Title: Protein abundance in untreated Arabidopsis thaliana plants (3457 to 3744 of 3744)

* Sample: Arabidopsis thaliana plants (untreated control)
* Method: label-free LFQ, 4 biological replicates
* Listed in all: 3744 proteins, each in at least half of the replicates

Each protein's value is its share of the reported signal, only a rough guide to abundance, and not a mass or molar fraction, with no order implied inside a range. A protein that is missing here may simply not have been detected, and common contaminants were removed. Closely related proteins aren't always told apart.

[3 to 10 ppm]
* AAC3 – ADP,ATP carrier protein 3, mitochondrial
* ABC1K1 – Protein ACTIVITY OF BC1 COMPLEX KINASE 1, chloroplastic
* ABCG35 – ABC transporter G family member 35
* ACX1.2 – Putative peroxisomal acyl-coenzyme A oxidase 1.2
* AGD2 – Probable aldo-keto reductase 2
* AHL – 3',5'-bisphosphate nucleotidase AHL
* APUM5 – Pumilio homolog 5
* APY1 – Apyrase 1
* At1g03030 – (thale cress) hypothetical protein
* At1g07990 – Uncharacterized protein At1g07990
* At1g15730 – At1g15730/F7H2_7
* At1g16870 – Small ribosomal subunit protein mS29
* At1g19880 – PLASTICITY OF ROSETTE TO NITROGEN 1
* At1g22510 – E3 ubiquitin-protein ligase RNF170
* At1g22660 – Polynucleotide adenylyltransferase family protein
* AT1G25211.1
* At1g30700 – Berberine bridge enzyme-like 8
* At1g30910 – MOSC domain-containing protein
* At1g56700 – Peptidase C15, pyroglutamyl peptidase I-like protein
* At1g63010 – SPX domain-containing membrane protein At1g63010
* At1g77840 – Probable eukaryotic translation initiation factor 5-2
* At1g78860 – EP1-like glycoprotein 4
* At1g78915 – At1g78915
* At2g30880 – Uncharacterized protein At2g30880
* At2g46230 – At2g46230/T3F17.12
* At2g47640 – Small nuclear ribonucleoprotein Sm D2
* At3g10970 – Haloacid dehalogenase-like hydrolase (HAD) superfamily protein
* At3g17770 – At3g17770
* At3g20680 – (thale cress) hypothetical protein
* AT3G27160.1 – GLUCOSE HYPERSENSITIVE 1, LOW PHOTOSYNTHETIC EFFICIENCY2
* At3g27570 – AT3g27570/MMJ24_12
* At3g28720 – (thale cress) hypothetical protein
* At4g00585 – Transmembrane protein
* At4g01210 – Uncharacterized protein AT4g01210
* At4g09520 – Uncharacterized protein AT4g09520
* At4g09620 – Uncharacterized protein At4g09620
* At4g11860 – Uncharacterized protein AT4g11860
* At4g13730 – Ypt/Rab-GAP domain of gyp1p superfamily protein
* At4g28300 – Formin-like protein (DUF1421)
* At4g33945 – Armadillo repeat-containing protein 6
* At5g09620 – Octicosapeptide/Phox/Bem1p family protein
* At5g10290 – Probable LRR receptor-like serine/threonine-protein kinase At5g10290
* At5g14540 – AT5G14540 protein
* At5g16040 – At5g16040
* At5g18800 – NADH dehydrogenase [ubiquinone] 1 alpha subcomplex subunit 8-B
* AT5G23200.1
* At5g27560 – DUF1995 domain protein, putative (DUF1995)
* AT5G37360.1
* At5g52960 – (thale cress) hypothetical protein
* At5g59540 – 1-aminocyclopropane-1-carboxylate oxidase homolog 12
* AT5G63620.1 – hexenal response 2
* At5g64400 – (thale cress) hypothetical protein
* At5g67290 – Uncharacterized protein At5g67290
* BGAL8 – Beta-galactosidase 8
* BSK3 – Serine/threonine-protein kinase BSK3
* CID7 – Polyadenylate-binding protein-interacting protein 7
* CINV2 – Alkaline/neutral invertase CINV2
* CIP1 – COP1-interactive protein 1
* CKS1 – Cyclin-dependent kinases regulatory subunit 1
* CML12 – Calmodulin-like protein 12
* COAD – Phosphopantetheine adenylyltransferase
* COG5 – Conserved oligomeric Golgi complex subunit 5
* COQ3 – Ubiquinone biosynthesis O-methyltransferase, mitochondrial
* COX11 – Cytochrome c oxidase assembly protein COX11, mitochondrial
* CPK9/CPK33 – Calcium-dependent protein kinase 9
* CRRSP55 – Cysteine-rich repeat secretory protein 55
* CSLB4 – Cellulose synthase-like protein B4
* CYP79F2 – Hexahomomethionine N-hydroxylase
* DABB1 – Stress-response A/B barrel domain-containing protein DABB1
* DHS – Deoxyhypusine synthase
* ELP1 – Elongator complex protein 1
* FIP37 – FKBP12-interacting protein of 37 kDa
* FKBP19 – Peptidyl-prolyl cis-trans isomerase FKBP19, chloroplastic
* FKBP20-2 – Peptidyl-prolyl cis-trans isomerase FKBP20-2, chloroplastic
* GASA4 – Gibberellin-regulated protein 4
* GEK1 – D-aminoacyl-tRNA deacylase
* GGT3 – Glutathione hydrolase 3
* GLO5 – Glycolate oxidase 3
* HDT4 – Histone deacetylase HDT4
* ICR2 – Interactor of constitutive active ROPs 2, chloroplastic
* IPT9 – tRNA dimethylallyltransferase 9
* IQD31 – Protein IQ-DOMAIN 31
* JAL20 – Jacalin-related lectin 20
* LCKB2 – Sphingoid long-chain bases kinase 2, mitochondrial
* LHCA6 – Photosystem I chlorophyll a/b-binding protein 6, chloroplastic
* MDC12.19 – Protein GET4
* MFDX2 – Adrenodoxin-like protein 2, mitochondrial
* MOS4 – Pre-mRNA-splicing factor SPF27 homolog
* MSR1 – Protein MANNAN SYNTHESIS-RELATED 1
* ndhM – NAD(P)H-quinone oxidoreductase subunit M, chloroplastic
* NRPB10/NRPB10L – DNA-directed RNA polymerases II, IV and V subunit 10
* NUCL1 – Nucleolin 1
* NUDT16 – Nudix hydrolase 16, mitochondrial
* OTU5 – OVARIAN TUMOR DOMAIN-containing deubiquitinating enzyme 5
* PAE3 – Pectin acetylesterase 3
* PER62 – Peroxidase 62
* PLGG1 – Plastidal glycolate/glycerate translocator 1, chloroplastic
* PLR1 – Pyridoxal reductase, chloroplastic
* PME17 – Probable pectinesterase/pectinesterase inhibitor 17
* PME41 – Probable pectinesterase/pectinesterase inhibitor 41
* PME51 – Probable pectinesterase/pectinesterase inhibitor 51
* PRS3 – Ribose-phosphate pyrophosphokinase 3, chloroplastic
* PUX3 – Plant UBX domain-containing protein 3
* RABA1F – Ras-related protein RABA1f
* RABA1G – Ras-related protein RABA1g
* RAD23A – Probable ubiquitin receptor RAD23a
* RAD52-1 – DNA repair RAD52-like protein 1, mitochondrial
* RBP47B' – Polyadenylate-binding protein RBP47B'
* RHON1 – Rho-N domain-containing protein 1, chloroplastic
* RPA2A – Replication protein A 32 kDa subunit A
* RPL7A – Large ribosomal subunit protein uL30z
* SBT1.6 – Subtilisin-like protease SBT1.6
* SCYL2B/SCYL2A – SCY1-like protein 2 B
* SNX2B – Sorting nexin 2B
* SPK1 – Guanine nucleotide exchange factor SPIKE 1
* SSL7 – Protein STRICTOSIDINE SYNTHASE-LIKE 7
* TGG4/TGG5 – Myrosinase 4
* TIC32 – Short-chain dehydrogenase TIC 32, chloroplastic
* TL20.3 – Thylakoid lumenal protein TL20.3, chloroplastic
* TRS120 – Trafficking protein particle complex II-specific subunit 120 homolog
* TTM3 – Triphosphate tunnel metalloenzyme 3
* UGE2 – UDP-glucose 4-epimerase 2
* UGT71C4 – Flavonol 3-O-glucosyltransferase UGT71C4
* VPS54 – Vacuolar protein sorting-associated protein 54, chloroplastic
* VSR7 – Vacuolar-sorting receptor 7

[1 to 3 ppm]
* 4CLL9 – 4-coumarate--CoA ligase-like 9
* ABCC4 – ABC transporter C family member 4
* ABCG7 – ABC transporter G family member 7
* ADT1 – Arogenate dehydratase/prephenate dehydratase 1, chloroplastic
* ALB4 – ALBINO3-like protein 1, chloroplastic
* ALDH22A1 – Aldehyde dehydrogenase 22A1
* APUM1/APUM3/APUM2 – Pumilio homolog 1
* ASN3 – Asparagine synthetase [glutamine-hydrolyzing] 3
* ASP4 – Aspartate aminotransferase, cytoplasmic isozyme 2
* At1g05320 – Uncharacterized protein At1g05320
* At1g06690 – Uncharacterized oxidoreductase At1g06690, chloroplastic
* At1g09920 – TRAF-type domain-containing protein
* At1g13730 – At1g13730
* At1g14060 – (thale cress) hypothetical protein
* At1g14310 – F14L17.7 protein
* AT1G18660 – IAN9-ASSOCIATED PROTEIN1
* At1g22200 – Endoplasmic reticulum vesicle transporter protein
* At1g22800 – Putative methyltransferase At1g22800, mitochondrial
* At1g30680 – Twinkle homolog protein, chloroplastic/mitochondrial
* At1g35220 – FAM91 carboxy-terminus protein
* At1g55980 – FAD/NAD(P)-binding oxidoreductase family protein
* At1g60730 – Probable aldo-keto reductase 5
* At1g64430 – AT1G64430 protein
* At1g64500 – F1N19.7
* At1g69340 – (thale cress) hypothetical protein
* At1g72640 – At1g72640
* At1g75040 – Pathogenesis-related protein 5
* At1g78260 – RNA-binding (RRM/RBD/RNP motifs) family protein
* At1g79080 – Pentatricopeptide repeat-containing protein At1g79080, chloroplastic
* AT2G23670.1 – homolog of Synechocystis YCF37
* At2g35920 – DExH-box ATP-dependent RNA helicase DExH1
* At2g47850 – Zinc finger CCCH domain-containing protein 32
* At3g04820 – Pseudouridine synthase family protein
* At3g05625 – At3g05625
* At3g07030 – Alba DNA/RNA-binding protein
* At3g07320 – glucan endo-1,3-beta-D-glucosidase
* At3g07690 – Glycerol-3-phosphate dehydrogenase [NAD(+)] At3g07690, cytosolic
* At3g12010 – C18orf8
* AT3G13060 – evolutionarily conserved C-terminal region 5
* At3g14220 – GDSL esterase/lipase At3g14220
* At3g15610 – Serine-threonine kinase receptor-associated protein
* At3g46220 – E3 UFM1-protein ligase 1 homolog
* At3g52920 – Uncharacterized protein At3g52920
* AT3G54200.1
* At3g55020 – Ypt/Rab-GAP domain of gyp1p superfamily protein
* At3g57940 – RNA cytidine acetyltransferase 2
* AT3G61490 – Polygalacturonase Clade F 9
* At3g62820 – Pectinesterase inhibitor domain-containing protein
* At4g04940 – Transducin family protein / WD-40 repeat family protein
* AT4G08320 – tetratricopeptide repeat 8
* At4g18905 – Transducin/WD40 repeat-like superfamily protein
* At4g21110 – AT4g21110/F7J7_50
* At4g21460 – Ribosomal protein S24/S35
* At4g26910 – Dihydrolipoyllysine-residue succinyltransferase component of 2-oxoglutarate dehydrogenase complex 2, mitochondrial
* At4g26965 – NADH dehydrogenase [ubiquinone] 1 alpha subcomplex subunit 12
* At4g28360 – Large ribosomal subunit protein uL22c
* At4g28740 – LOW PSII ACCUMULATION-like protein
* At4g33625 – At4g33625
* At4g37190 – Protein misato homolog 1
* At4g37920 – Uncharacterized protein At4g37920
* At5g03460 – (thale cress) hypothetical protein
* At5g06830 – CDK5RAP3 protein homolog
* At5g10050 – 3-oxoacyl-[acyl-carrier-protein] reductase
* At5g10780 – ER membrane protein complex subunit 4
* At5g15870 – glucan endo-1,3-beta-D-glucosidase
* At5g22620 – Probable 2-carboxy-D-arabinitol-1-phosphatase
* At5g27990 – Pre-rRNA-processing protein TSR2
* AT5G48240.3
* At5g52580 – TBC1 domain family member 15
* At5g56730 – Zinc protease PQQL-like
* At5g58100 – Transmembrane protein
* At5g59210 – Myosin heavy chain-like protein
* At5g60460 – Protein transport protein Sec61 subunit beta
* At5g62930 – GDSL esterase/lipase At5g62930
* At5g64380 – fructose-bisphosphatase
* ATJ13 – Chaperone protein dnaJ 13
* BIR2 – Inactive LRR receptor-like serine/threonine-protein kinase BIR2
* CAMTA3 – Calmodulin-binding transcription activator 3
* CLPF – Clp protease adapter protein ClpF, chloroplastic
* COG8 – Conserved oligomeric Golgi complex subunit 8
* CPK12 – Calcium-dependent protein kinase 12
* CRWN1 – Protein CROWDED NUCLEI 1
* CRWN4/BCAT5 – Protein CROWDED NUCLEI 4
* CRYD – Cryptochrome DASH, chloroplastic/mitochondrial
* CYP81D1 – Cytochrome P450 81D1
* DBR1 – Lariat debranching enzyme
* DGK5 – Diacylglycerol kinase 5
* ECT1 – YTH domain-containing protein ECT1
* ENP1 – Bystin
* FEN1 – Flap endonuclease 1
* GH3.17 – Indole-3-acetic acid-amido synthetase GH3.17
* HIPP26 – Heavy metal-associated isoprenylated plant protein 26
* HTH – Protein HOTHEAD
* ILL2 – IAA-amino acid hydrolase ILR1-like 2
* IPK2a – Inositol polyphosphate multikinase alpha
* IREH1 – Probable serine/threonine protein kinase IREH1
* KEA1 – K(+) efflux antiporter 1, chloroplastic
* KOC1 – Protein KINASE OF THE OUTER CHLOROPLAST MEMBRANE 1
* LCMT1 – Leucine carboxyl methyltransferase 1 homolog
* LUH – Transcriptional corepressor LEUNIG_HOMOLOG
* LYM2 – LysM domain-containing GPI-anchored protein 2
* MAEA – Protein MAEA homolog
* MEB1 – Membrane protein of ER body 1
* MIC10 – MICOS complex subunit MIC10
* MSRB9 – Peptide methionine sulfoxide reductase B9
* NAGS1 – Probable amino-acid acetyltransferase NAGS1, chloroplastic
* NDT2 – Nicotinamide adenine dinucleotide transporter 2, mitochondrial
* NHD1 – Sodium/proton antiporter 1
* NPF2.10 – Protein NRT1/ PTR FAMILY 2.10
* NUDT15 – Nudix hydrolase 15, mitochondrial
* OFUT15 – O-fucosyltransferase 15
* ORRM2 – Organelle RRM domain-containing protein 2, mitochondrial
* PDE338 – Protein PIGMENT DEFECTIVE 338, chloroplastic
* PER67 – Peroxidase 67
* PHOX4 – Protein PHOX4
* PLT5 – Polyol transporter 5
* PMD1 – Peroxisomal and mitochondrial division factor 1
* PNSL1 – Photosynthetic NDH subunit of lumenal location 1, chloroplastic
* PPH1 – Protein phosphatase 2C 57
* PRORP1 – Proteinaceous RNase P 1, chloroplastic/mitochondrial
* PUX4 – Plant UBX domain-containing protein 4
* PVA42 – Vesicle-associated protein 4-2
* PYM – Partner of Y14 and mago
* RER1B – Protein RER1B
* RFC2 – Replication factor C subunit 2
* RLK902 – Probable inactive receptor kinase RLK902
* RLPH2 – Tyrosine-protein phosphatase RLPH2
* rpl32 – Large ribosomal subunit protein bL32c
* RPL36AA – Large ribosomal subunit protein eL42z/eL42y
* RPSaB – Small ribosomal subunit protein uS2y
* RS41/RS40 – Serine/arginine-rich splicing factor RS41
* RWA2 – Protein REDUCED WALL ACETYLATION 2
* SAL3 – Probable 3'(2'),5'-bisphosphate nucleotidase 3
* SCPL48 – Serine carboxypeptidase-like 48
* SPS3 – Solanesyl diphosphate synthase 3, chloroplastic/mitochondrial
* SSL3 – Protein STRICTOSIDINE SYNTHASE-LIKE 3
* TFCD – Tubulin-folding cofactor D
* TFIIS – Transcription elongation factor TFIIS
* TGA6/TGA5/TGA2 – Transcription factor TGA6
* TIC56 – Protein TIC 56, chloroplastic
* TON1A – Protein TONNEAU 1a
* TON1B – Protein TONNEAU 1b
* TPR1 – Topless-related protein 1
* TPS5 – Alpha,alpha-trehalose-phosphate synthase [UDP-forming] 5
* TYRAAT2 – Arogenate dehydrogenase 2, chloroplastic
* UEV1B – Ubiquitin-conjugating enzyme E2 variant 1B
* UGT76C5 – UDP-glycosyltransferase 76C5
* VPS35B – Vacuolar protein sorting-associated protein 35B
* WAT1 – Protein WALLS ARE THIN 1
* WDR26 – WD repeat-containing protein 26 homolog
* XCT – Protein XAP5 CIRCADIAN TIMEKEEPER
* XDH1 – Xanthine dehydrogenase 1

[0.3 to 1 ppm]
* At1g48200 – At1g48200
* AT1G56200.2 – glucose sensitive mutant 3, embryo defective 1303
* At2g18330 – ATPase family AAA Domain-containing protein 3B1, SHOT1 Binding ATPase 3
* At5g64500 – Probable sphingolipid transporter spinster homolog 2
* ECT4 – YTH domain-containing protein ECT4
* JMJ30 – Lysine-specific demethylase JMJ30
* PSAG – Photosystem I reaction center subunit V, chloroplastic
* RNP1 – Heterogeneous nuclear ribonucleoprotein 1
* RPS26C – Small ribosomal subunit protein eS26x
* SYP43 – Syntaxin-43

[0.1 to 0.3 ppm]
* TIC – Protein TIME FOR COFFEE